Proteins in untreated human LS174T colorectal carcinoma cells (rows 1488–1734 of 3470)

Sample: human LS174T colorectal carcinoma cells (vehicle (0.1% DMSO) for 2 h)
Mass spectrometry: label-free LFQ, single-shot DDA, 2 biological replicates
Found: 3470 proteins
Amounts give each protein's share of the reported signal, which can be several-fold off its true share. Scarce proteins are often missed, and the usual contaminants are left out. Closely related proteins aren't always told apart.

NUP153 (Nuclear pore complex protein Nup153): 64 ppm; LRPAP1 (Alpha-2-macroglobulin receptor-associated protein): 64 ppm; CDK11B/CDK11A (Cyclin-dependent kinase 11B): 64 ppm; PTPA (Serine/threonine-protein phosphatase 2A activator): 64 ppm; BMS1 (Ribosome biogenesis protein BMS1 homolog): 64 ppm; MT-CO2 (Cytochrome c oxidase subunit 2): 64 ppm; ELP1 (Elongator complex protein 1): 63 ppm; ARL1 (ADP-ribosylation factor-like protein 1): 63 ppm; TBCB (Tubulin-folding cofactor B): 63 ppm; COPS5 (COP9 signalosome complex subunit 5): 63 ppm; SMAP (Small acidic protein): 63 ppm; HBS1L (HBS1-like protein): 63 ppm; RBM17 (Splicing factor 45): 63 ppm; KPNA3 (Importin subunit alpha-4): 63 ppm.
NDUFA10 (NADH dehydrogenase [ubiquinone] 1 alpha subcomplex subunit 10, mitochondrial): 62 ppm; ATP6V1E1/ATP6V1E2 (V-type proton ATPase subunit E 1): 62 ppm; MRPL45 (Large ribosomal subunit protein mL45): 62 ppm; CAB39 (Calcium-binding protein 39): 62 ppm; ZC3H14 (Zinc finger CCCH domain-containing protein 14): 62 ppm; NLE1 (Notchless protein homolog 1): 62 ppm; SLC25A13 (Electrogenic aspartate/glutamate antiporter SLC25A13, mitochondrial): 62 ppm; EPHB3 (Ephrin type-B receptor 3): 62 ppm; BCAS2 (Pre-mRNA-splicing factor SPF27): 62 ppm; MRPS34 (Small ribosomal subunit protein mS34): 62 ppm; NDUFS3 (NADH dehydrogenase [ubiquinone] iron-sulfur protein 3, mitochondrial): 62 ppm; ACACA (Acetyl-CoA carboxylase 1): 62 ppm; CD59 (CD59 glycoprotein): 62 ppm; PYCR2 (Pyrroline-5-carboxylate reductase 2): 62 ppm.
ERLIN2 (Erlin-2): 62 ppm; ENSA (Alpha-endosulfine): 61 ppm; HDGFL2 (Hepatoma-derived growth factor-related protein 2): 61 ppm; TNPO3 (Transportin-3): 61 ppm; MRPL1 (Large ribosomal subunit protein uL1m): 61 ppm; SCAMP2 (Secretory carrier-associated membrane protein 2): 61 ppm; ABCD3 (ATP-binding cassette sub-family D member 3): 61 ppm; MOCS3 (Adenylyltransferase and sulfurtransferase MOCS3): 61 ppm; NUP214 (Nuclear pore complex protein Nup214): 61 ppm; NOSIP (Nitric oxide synthase-interacting protein): 60 ppm; THUMPD1 (THUMP domain-containing protein 1): 60 ppm; LSS (Lanosterol synthase): 60 ppm; SNX5 (Sorting nexin-5): 60 ppm; GLG1 (Golgi apparatus protein 1): 60 ppm.
EXOSC7 (Exosome complex component RRP42): 60 ppm; PGRMC1 (Membrane-associated progesterone receptor component 1): 60 ppm; COASY (Bifunctional coenzyme A synthase): 60 ppm; SMARCA4 (SWI/SNF-related matrix-associated actin-dependent regulator of chromatin subfamily A member 4): 60 ppm; NUP85 (Nuclear pore complex protein Nup85): 59 ppm; AGL (Glycogen debranching enzyme): 59 ppm; USP9X (Ubiquitin carboxyl-terminal hydrolase 9X): 59 ppm; RRS1 (Ribosome biogenesis regulatory protein homolog): 59 ppm; MAP2K2 (Dual specificity mitogen-activated protein kinase kinase 2): 59 ppm; TSNAX (Translin-associated protein X): 59 ppm; ARHGEF16 (Rho guanine nucleotide exchange factor 16): 59 ppm; AARSD1 (Alanyl-tRNA editing protein Aarsd1): 59 ppm; RCN2 (Reticulocalbin-2): 59 ppm; ILK (Scaffold protein ILK): 58 ppm.
CDCP1 (CUB domain-containing protein 1): 58 ppm; COA7 (Cytochrome c oxidase assembly factor 7): 58 ppm; AGMAT (Guanidino acid hydrolase, mitochondrial): 58 ppm; DCXR (L-xylulose reductase): 58 ppm; SUCLA2 (Succinate--CoA ligase [ADP-forming] subunit beta, mitochondrial): 58 ppm; LIMS1 (LIM and senescent cell antigen-like-containing domain protein 1): 58 ppm; PPP6C (Serine/threonine-protein phosphatase 6 catalytic subunit): 58 ppm; SCAMP3 (Secretory carrier-associated membrane protein 3): 58 ppm; EIF2AK2 (Interferon-induced, double-stranded RNA-activated protein kinase): 58 ppm; DFFA (DNA fragmentation factor subunit alpha): 58 ppm; TK1 (Thymidine kinase, cytosolic): 58 ppm; ISOC1 (Isochorismatase domain-containing protein 1): 58 ppm; RAB21 (Ras-related protein Rab-21): 58 ppm; PSMG1 (Proteasome assembly chaperone 1): 58 ppm.
NUCB2 (Nucleobindin-2): 58 ppm; DDX56 (Probable ATP-dependent RNA helicase DDX56): 57 ppm; PCYT1A (Choline-phosphate cytidylyltransferase A): 57 ppm; TP53BP1 (TP53-binding protein 1): 57 ppm; DDX54 (ATP-dependent RNA helicase DDX54): 57 ppm; RNF126 (E3 ubiquitin-protein ligase RNF126): 57 ppm; PCM1 (Pericentriolar material 1 protein): 57 ppm; NDUFV1 (NADH dehydrogenase [ubiquinone] flavoprotein 1, mitochondrial): 57 ppm; PTP4A2 (Protein tyrosine phosphatase type IVA 2): 57 ppm; GIGYF2 (GRB10-interacting GYF protein 2): 57 ppm; CTSZ (Cathepsin Z): 57 ppm; CARM1 (Histone-arginine methyltransferase CARM1): 56 ppm; PDCD10 (Programmed cell death protein 10): 56 ppm; KIFC1 (Kinesin-like protein KIFC1): 56 ppm.
CPSF7 (Cleavage and polyadenylation specificity factor subunit 7): 56 ppm; COX6A1 (Cytochrome c oxidase subunit 6A1, mitochondrial): 56 ppm; CUL3 (Cullin-3): 56 ppm; TIMM50 (Mitochondrial import inner membrane translocase subunit TIM50): 56 ppm; MOV10 (Helicase MOV-10): 56 ppm; UTP18 (U3 small nucleolar RNA-associated protein 18 homolog): 56 ppm; ST14 (Suppressor of tumorigenicity 14 protein): 56 ppm; ATP5MK (ATP synthase F(0) complex subunit k, mitochondrial): 56 ppm; EMD (Emerin): 56 ppm; SLC25A10 (Mitochondrial dicarboxylate carrier): 56 ppm; ANKRD17 (Ankyrin repeat domain-containing protein 17): 56 ppm; SF3A2 (Splicing factor 3A subunit 2): 55 ppm; SCARB2 (Lysosome membrane protein 2): 55 ppm; UFC1 (Ubiquitin-fold modifier-conjugating enzyme 1): 55 ppm.
RNMT (mRNA cap guanine-N(7) methyltransferase): 55 ppm; PPIE (Peptidyl-prolyl cis-trans isomerase E): 55 ppm; FAM162A (Protein FAM162A): 55 ppm; ENO2 (Gamma-enolase): 55 ppm; MPHOSPH10 (U3 small nucleolar ribonucleoprotein protein MPP10): 55 ppm; UBE2V1 (Ubiquitin-conjugating enzyme E2 variant 1): 55 ppm; SYAP1 (Synapse-associated protein 1): 55 ppm; LSM8 (U6 snRNA-associated Sm-like protein LSm8): 54 ppm; CYB5R3 (NADH-cytochrome b5 reductase 3): 54 ppm; EXOSC4 (Exosome complex component RRP41): 54 ppm; PRPS1 (Ribose-phosphate pyrophosphokinase 1): 54 ppm; COX17 (Cytochrome c oxidase copper chaperone): 54 ppm; ECHDC1 (Ethylmalonyl-CoA decarboxylase): 54 ppm; NDUFS6 (NADH dehydrogenase [ubiquinone] iron-sulfur protein 6, mitochondrial): 54 ppm.
RFC4 (Replication factor C subunit 4): 54 ppm; MGST3 (Glutathione S-transferase 3, mitochondrial): 54 ppm; NAPG (Gamma-soluble NSF attachment protein): 54 ppm; ETNK1 (Ethanolamine kinase 1): 54 ppm; YLPM1 (YLP motif-containing protein 1): 54 ppm; LSR (Lipolysis-stimulated lipoprotein receptor): 54 ppm; NLN (Neurolysin, mitochondrial): 53 ppm; NIBAN2 (Protein Niban 2): 53 ppm; RAB10 (Ras-related protein Rab-10): 53 ppm; GAA (Lysosomal alpha-glucosidase): 53 ppm; TIMM9 (Mitochondrial import inner membrane translocase subunit Tim9): 53 ppm; FLOT1 (Flotillin-1): 53 ppm; WDR3 (WD repeat-containing protein 3): 53 ppm; ACADSB (Short/branched chain specific acyl-CoA dehydrogenase, mitochondrial): 53 ppm.
THOC3 (THO complex subunit 3): 53 ppm; SPAG9 (C-Jun-amino-terminal kinase-interacting protein 4): 53 ppm; PPP1R8 (Nuclear inhibitor of protein phosphatase 1): 52 ppm; TSR1 (Pre-rRNA-processing protein TSR1 homolog): 52 ppm; NDUFA9 (NADH dehydrogenase [ubiquinone] 1 alpha subcomplex subunit 9, mitochondrial): 52 ppm; RAD21 (Double-strand-break repair protein rad21 homolog): 52 ppm; PPM1H (Protein phosphatase 1H): 52 ppm; TACO1 (Translational activator of cytochrome c oxidase 1): 52 ppm; NDUFV2 (NADH dehydrogenase [ubiquinone] flavoprotein 2, mitochondrial): 52 ppm; MCMBP (Mini-chromosome maintenance complex-binding protein): 52 ppm; OGT (UDP-N-acetylglucosamine--peptide N-acetylglucosaminyltransferase 110 kDa subunit): 52 ppm; PDS5A (Sister chromatid cohesion protein PDS5 homolog A): 52 ppm; PM20D2 (Xaa-Arg dipeptidase): 52 ppm; SEC31A (Protein transport protein Sec31A): 52 ppm.
NCAPG (Condensin complex subunit 3): 51 ppm; PTGES2 (Prostaglandin E synthase 2): 51 ppm; MRPL11 (Large ribosomal subunit protein uL11m): 51 ppm; ASRGL1 (Isoaspartyl peptidase/L-asparaginase): 51 ppm; PGM3 (Phosphoacetylglucosamine mutase): 51 ppm; ZMPSTE24 (CAAX prenyl protease 1 homolog): 51 ppm; ALDH16A1 (Aldehyde dehydrogenase family 16 member A1): 51 ppm; USP39 (Ubiquitin carboxyl-terminal hydrolase 39): 51 ppm; UTP15 (U3 small nucleolar RNA-associated protein 15 homolog): 51 ppm; SNRPE (Small nuclear ribonucleoprotein E): 51 ppm; SACM1L (Phosphatidylinositol-3-phosphatase SAC1): 51 ppm; YTHDF3 (YTH domain-containing family protein 3): 51 ppm; GCSH (Glycine cleavage system H protein, mitochondrial): 50 ppm; NMD3 (60S ribosomal export protein NMD3): 50 ppm.
RALB (Ras-related protein Ral-B): 50 ppm; EPHB2 (Ephrin type-B receptor 2): 50 ppm; RFC5 (Replication factor C subunit 5): 50 ppm; NUDCD2 (NudC domain-containing protein 2): 50 ppm; GTF2F1 (General transcription factor IIF subunit 1): 50 ppm; MAK16 (Protein MAK16 homolog): 50 ppm; PLCB3 (1-phosphatidylinositol 4,5-bisphosphate phosphodiesterase beta-3): 50 ppm; GPKOW (G-patch domain and KOW motifs-containing protein): 50 ppm; MRPL39 (Large ribosomal subunit protein mL39): 50 ppm; ATP6V1G1 (V-type proton ATPase subunit G 1): 50 ppm; GMDS (GDP-mannose 4,6 dehydratase): 50 ppm; PUM3 (Pumilio homolog 3): 49 ppm; NDUFS2 (NADH dehydrogenase [ubiquinone] iron-sulfur protein 2, mitochondrial): 49 ppm; PRPSAP1 (Phosphoribosyl pyrophosphate synthase-associated protein 1): 49 ppm.
VAMP3 (Vesicle-associated membrane protein 3): 49 ppm; MT1E (Metallothionein-1E): 49 ppm; DCTPP1 (dCTP pyrophosphatase 1): 49 ppm; KPNA1 (Importin subunit alpha-5): 49 ppm; WDR18 (WD repeat-containing protein 18): 49 ppm; OCIAD2 (OCIA domain-containing protein 2): 49 ppm; PWP1 (Periodic tryptophan protein 1 homolog): 49 ppm; LLGL2 (LLGL scribble cell polarity complex component 2): 49 ppm; NUP107 (Nuclear pore complex protein Nup107): 49 ppm; POFUT1 (GDP-fucose protein O-fucosyltransferase 1): 49 ppm; PPP3R1 (Calcineurin subunit B type 1): 49 ppm; TXN2 (Thioredoxin, mitochondrial): 49 ppm; PPP3CA (Protein phosphatase 3 catalytic subunit alpha): 49 ppm; MRPL14 (Large ribosomal subunit protein uL14m): 49 ppm.
AP3D1 (AP-3 complex subunit delta-1): 48 ppm; MRPL4 (Large ribosomal subunit protein uL4m): 48 ppm; GDI1 (Rab GDP dissociation inhibitor alpha): 48 ppm; CASP3 (Caspase-3): 48 ppm; ABCF3 (ATP-binding cassette sub-family F member 3): 48 ppm; PAK1 (Serine/threonine-protein kinase PAK 1): 48 ppm; MYO6 (Unconventional myosin-VI): 48 ppm; TRA2A (Transformer-2 protein homolog alpha): 48 ppm; UBXN1 (UBX domain-containing protein 1): 48 ppm; ECI2 (Enoyl-CoA delta isomerase 2): 48 ppm; CFL2 (Cofilin-2): 48 ppm; RNF20 (E3 ubiquitin-protein ligase BRE1A): 48 ppm; DNTTIP2 (Deoxynucleotidyltransferase terminal-interacting protein 2): 48 ppm; IK (Protein Red): 48 ppm.
PFDN4 (Prefoldin subunit 4): 48 ppm; KRAS (GTPase KRas): 48 ppm; GATD3 (Glutamine amidotransferase-like class 1 domain-containing protein 3, mitochondrial): 48 ppm; TRMT6 (tRNA (adenine(58)-N(1))-methyltransferase non-catalytic subunit TRM6): 47 ppm; DSC2 (Desmocollin-2): 47 ppm; MYO5B (Unconventional myosin-Vb): 47 ppm; STAM (Signal transducing adapter molecule 1): 47 ppm; UCK2 (Uridine-cytidine kinase 2): 47 ppm; MRPL16 (Large ribosomal subunit protein uL16m): 47 ppm; CCDC86 (Coiled-coil domain-containing protein 86): 47 ppm; CRKL (Crk-like protein): 47 ppm; UBA5 (Ubiquitin-like modifier-activating enzyme 5): 47 ppm; UFL1 (E3 UFM1-protein ligase 1): 47 ppm; LBR (Delta(14)-sterol reductase LBR): 47 ppm.
SETD3 (Actin-histidine N-methyltransferase): 47 ppm; SNRPB2 (U2 small nuclear ribonucleoprotein B''): 47 ppm; PPP2R5D (Serine/threonine-protein phosphatase 2A 56 kDa regulatory subunit delta isoform): 47 ppm; LPP (Lipoma-preferred partner): 47 ppm; ARL8A (ADP-ribosylation factor-like protein 8A): 46 ppm; GOLGB1 (Golgin subfamily B member 1): 46 ppm; PXN (Paxillin): 46 ppm; CIAO2B (Cytosolic iron-sulfur assembly component 2B): 46 ppm; RPIA (Ribose-5-phosphate isomerase): 46 ppm; CLNS1A (Methylosome subunit pICln): 46 ppm; SEH1L (Nucleoporin SEH1): 46 ppm; DDX27 (Probable ATP-dependent RNA helicase DDX27): 46 ppm; CPOX (Oxygen-dependent coproporphyrinogen-III oxidase, mitochondrial): 46 ppm; PUM1 (Pumilio homolog 1): 46 ppm.
UBA3 (NEDD8-activating enzyme E1 catalytic subunit): 46 ppm; PANK4 (4'-phosphopantetheine phosphatase): 46 ppm; POLR1A (DNA-directed RNA polymerase I subunit RPA1): 46 ppm; EPS8 (Epidermal growth factor receptor kinase substrate 8): 46 ppm; PPP4C (Serine/threonine-protein phosphatase 4 catalytic subunit): 46 ppm; NTMT1 (N-terminal Xaa-Pro-Lys N-methyltransferase 1): 46 ppm; ARFGAP2 (ADP-ribosylation factor GTPase-activating protein 2): 46 ppm; GYS1 (Glycogen [starch] synthase, muscle): 46 ppm; UAP1L1 (UDP-N-acetylhexosamine pyrophosphorylase-like protein 1): 46 ppm; DUSP23 (Dual specificity protein phosphatase 23): 46 ppm; NUP160 (Nuclear pore complex protein Nup160): 45 ppm; SNAP23 (Synaptosomal-associated protein 23): 45 ppm; MRPS23 (Small ribosomal subunit protein mS23): 45 ppm; PIP4K2C (Phosphatidylinositol 5-phosphate 4-kinase type-2 gamma): 45 ppm.
CYP51A1 (Lanosterol 14-alpha demethylase): 45 ppm; NCAPH (Condensin complex subunit 2): 45 ppm; TACC2 (Transforming acidic coiled-coil-containing protein 2): 45 ppm; CHMP5 (Charged multivesicular body protein 5): 45 ppm; TATDN1 (Deoxyribonuclease TATDN1): 45 ppm; ARF5 (ADP-ribosylation factor 5): 45 ppm; STT3B (Dolichyl-diphosphooligosaccharide--protein glycosyltransferase subunit STT3B): 45 ppm; MRPL46 (Large ribosomal subunit protein mL46): 45 ppm; EMC8 (ER membrane protein complex subunit 8): 45 ppm.